**Anopheles gambiae eIF3-S6 (Eukaryotic translation initiation factor 3 subunit E)**

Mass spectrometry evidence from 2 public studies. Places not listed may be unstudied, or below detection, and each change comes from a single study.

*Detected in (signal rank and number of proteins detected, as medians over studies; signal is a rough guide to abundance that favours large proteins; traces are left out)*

salivary gland (Anopheles gambiae with Plasmodium berghei): no. 520 of 3000 (1 study)
Ag55 cells (Anopheles gambiae with Autographa californica multiple nucleopolyhedrovirus): no. 400 of 1300 (1 study)
salivary gland: no. 560 of 2600 (1 study)